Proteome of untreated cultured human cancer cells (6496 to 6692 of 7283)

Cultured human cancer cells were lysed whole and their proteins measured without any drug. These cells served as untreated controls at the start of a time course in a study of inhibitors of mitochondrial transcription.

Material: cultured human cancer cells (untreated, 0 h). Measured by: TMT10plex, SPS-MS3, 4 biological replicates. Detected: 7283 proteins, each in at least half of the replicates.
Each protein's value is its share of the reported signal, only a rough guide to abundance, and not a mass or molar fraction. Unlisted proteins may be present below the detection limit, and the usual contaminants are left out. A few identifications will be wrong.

| Rank | Gene name | Abundance (ppm) |
| --- | --- | --- |
| 6496 | E2F7 | 2.7 |
| 6497 | YIPF5 | 2.7 |
| 6498 | GGACT | 2.7 |
| 6499 | SLC7A2 | 2.6 |
| 6500 | MIGA2 | 2.6 |
| 6501 | S100A16 | 2.6 |
| 6502 | SCAI | 2.6 |
| 6503 | LPIN1 | 2.6 |
| 6504 | RPA4 | 2.6 |
| 6505 | THAP10 | 2.6 |
| 6506 | ANKRD26 | 2.6 |
| 6507 | TNKS | 2.6 |
| 6508 | GNPTG | 2.6 |
| 6509 | ELMOD2 | 2.6 |
| 6510 | WDR35 | 2.6 |
| 6511 | URB1 | 2.6 |
| 6512 | COX19 | 2.6 |
| 6513 | ANKHD1-EIF4EBP3 | 2.6 |
| 6514 | ANO10 | 2.6 |
| 6515 | MIF4GD | 2.6 |
| 6516 | FBXO17 | 2.6 |
| 6517 | MED31 | 2.6 |
| 6518 | CAMKMT | 2.6 |
| 6519 | RINT1 | 2.6 |
| 6520 | ZNF91 | 2.6 |
| 6521 | ATP9A | 2.6 |
| 6522 | ERN1 | 2.6 |
| 6523 | SCAND1 | 2.6 |
| 6524 | DGUOK | 2.5 |
| 6525 | FLYWCH1 | 2.5 |
| 6526 | SCN9A | 2.5 |
| 6527 | HIGD1A | 2.5 |
| 6528 | EFCAB7 | 2.5 |
| 6529 | LPGAT1 | 2.5 |
| 6530 | SHPRH | 2.5 |
| 6531 | SIX5 | 2.5 |
| 6532 | SCD5 | 2.5 |
| 6533 | ARSA | 2.5 |
| 6534 | LIPE | 2.5 |
| 6535 | UQCC4 | 2.5 |
| 6536 | ZNF205 | 2.5 |
| 6537 | IFT43 | 2.5 |
| 6538 | CEP68 | 2.5 |
| 6539 | PRPF40B | 2.5 |
| 6540 | ZFYVE21 | 2.4 |
| 6541 | CTNNBIP1 | 2.4 |
| 6542 | FAM76B | 2.4 |
| 6543 | MAB21L2 | 2.4 |
| 6544 | CCDC18 | 2.4 |
| 6545 | SHROOM2 | 2.4 |
| 6546 | UBAC2 | 2.4 |
| 6547 | PRKACB | 2.4 |
| 6548 | ZFPM1 | 2.4 |
| 6549 | ZMAT5 | 2.4 |
| 6550 | LMF2 | 2.4 |
| 6551 | SNX14 | 2.4 |
| 6552 | GFOD2 | 2.4 |
| 6553 | FCSK | 2.4 |
| 6554 | CDCA3 | 2.4 |
| 6555 | RASA3 | 2.4 |
| 6556 | RAC3 | 2.4 |
| 6557 | MED21 | 2.4 |
| 6558 | MAML3 | 2.4 |
| 6559 | SIAH1 | 2.4 |
| 6560 | PPTC7 | 2.3 |
| 6561 | EEF1AKMT4 | 2.3 |
| 6562 | MED23 | 2.3 |
| 6563 | SERF1A | 2.3 |
| 6564 | ZNF131 | 2.3 |
| 6565 | GNB2 | 2.3 |
| 6566 | MTCL1 | 2.3 |
| 6567 | RBM18 | 2.3 |
| 6568 | SLC1A3 | 2.3 |
| 6569 | PDGFRB | 2.3 |
| 6570 | FN3K | 2.3 |
| 6571 | PRMT6 | 2.3 |
| 6572 | MTFMT | 2.3 |
| 6573 | PIK3CA | 2.3 |
| 6574 | MMAA | 2.3 |
| 6575 | TMX4 | 2.3 |
| 6576 | TMTC2 | 2.3 |
| 6577 | IFIT2 | 2.2 |
| 6578 | SLC27A2 | 2.2 |
| 6579 | ZGRF1 | 2.2 |
| 6580 | PIGBOS1 | 2.2 |
| 6581 | RGPD3 | 2.2 |
| 6582 | AGAP2 | 2.2 |
| 6583 | ASXL3 | 2.2 |
| 6584 | RNF149 | 2.2 |
| 6585 | RAB33B | 2.2 |
| 6586 | COP1 | 2.2 |
| 6587 | TMT1B | 2.2 |
| 6588 | ETV3 | 2.2 |
| 6589 | AGO1 | 2.2 |
| 6590 | ZDHHC20 | 2.2 |
| 6591 | OXNAD1 | 2.2 |
| 6592 | NRAS | 2.2 |
| 6593 | ZNF639 | 2.2 |
| 6594 | DHCR24 | 2.2 |
| 6595 | DYNLT1 | 2.2 |
| 6596 | CCN2 | 2.2 |
| 6597 | TAF1C | 2.2 |
| 6598 | MED30 | 2.2 |
| 6599 | APOBEC3C | 2.1 |
| 6600 | ATF7-NPFF | 2.1 |
| 6601 | RTL1 | 2.1 |
| 6602 | KANSL2 | 2.1 |
| 6603 | AP5S1 | 2.1 |
| 6604 | RBKS | 2.1 |
| 6605 | CPT1C | 2.1 |
| 6606 | NIN | 2.1 |
| 6607 | ZCCHC17 | 2.1 |
| 6608 | MED28 | 2.1 |
| 6609 | PTDSS2 | 2.1 |
| 6610 | ANKS6 | 2.1 |
| 6611 | RSPRY1 | 2.1 |
| 6612 | CANT1 | 2.1 |
| 6613 | NPRL2 | 2.1 |
| 6614 | SLC39A10 | 2.1 |
| 6615 | KDM6B | 2.1 |
| 6616 | TNS3 | 2.1 |
| 6617 | TXNRD3 | 2.1 |
| 6618 | ATG2B | 2.1 |
| 6619 | OSBPL2 | 2.1 |
| 6620 | KRIT1 | 2.1 |
| 6621 | ENTPD6 | 2.1 |
| 6622 | ADA | 2.1 |
| 6623 | CCDC88C | 2.1 |
| 6624 | C18orf32 | 2.1 |
| 6625 | UNC119 | 2.1 |
| 6626 | CPTP | 2.1 |
| 6627 | AP4E1 | 2.1 |
| 6628 | NDUFAF8 | 2 |
| 6629 | HOXB4 | 2 |
| 6630 | RBL1 | 2 |
| 6631 | IFITM3 | 2 |
| 6632 | ZNF398 | 2 |
| 6633 | SLC25A29 | 2 |
| 6634 | ALKBH1 | 2 |
| 6635 | ANAPC4 | 2 |
| 6636 | TBC1D10A | 2 |
| 6637 | ZDHHC3 | 2 |
| 6638 | CC2D2A | 2 |
| 6639 | PLXDC2 | 2 |
| 6640 | BAK1 | 2 |
| 6641 | CEBPD | 2 |
| 6642 | PRKCG | 2 |
| 6643 | PPP1R14B | 2 |
| 6644 | GPR89B/GPR89A | 2 |
| 6645 | FIGN | 2 |
| 6646 | POC1B | 2 |
| 6647 | GAN | 2 |
| 6648 | MADD | 2 |
| 6649 | TAF3 | 2 |
| 6650 | ZNF746 | 2 |
| 6651 | LLGL2 | 2 |
| 6652 | KCTD20 | 2 |
| 6653 | NR1H2/NR1H3 | 1.9 |
| 6654 | UBN2 | 1.9 |
| 6655 | FUNDC1 | 1.9 |
| 6656 | PPP1R13B | 1.9 |
| 6657 | FPGT | 1.9 |
| 6658 | INTS8 | 1.9 |
| 6659 | TICRR | 1.9 |
| 6660 | MICU2 | 1.9 |
| 6661 | PUS10 | 1.9 |
| 6662 | BAD | 1.9 |
| 6663 | BCL2L12 | 1.9 |
| 6664 | BICD1 | 1.9 |
| 6665 | TLL1 | 1.9 |
| 6666 | GMNN | 1.9 |
| 6667 | PNMA3 | 1.9 |
| 6668 | ALPL | 1.9 |
| 6669 | ZNF224/ZNF221/ZNF155 | 1.9 |
| 6670 | SPG7 | 1.9 |
| 6671 | ACTR6 | 1.9 |
| 6672 | DDX60 | 1.8 |
| 6673 | EXT2 | 1.8 |
| 6674 | SCARB2 | 1.8 |
| 6675 | BTBD1 | 1.8 |
| 6676 | SLIT3 | 1.8 |
| 6677 | KMT2E | 1.8 |
| 6678 | DNLZ | 1.8 |
| 6679 | NCOA1 | 1.8 |
| 6680 | TBCCD1 | 1.8 |
| 6681 | UPRT | 1.8 |
| 6682 | NSUN4 | 1.8 |
| 6683 | SRGAP1 | 1.8 |
| 6684 | ELAVL3 | 1.8 |
| 6685 | RBM47 | 1.8 |
| 6686 | ANKLE1 | 1.8 |
| 6687 | ID3 | 1.8 |
| 6688 | LCOR | 1.8 |
| 6689 | PIAS3 | 1.8 |
| 6690 | AFTPH | 1.8 |
| 6691 | GEMIN2 | 1.8 |
| 6692 | ZFHX2 | 1.8 |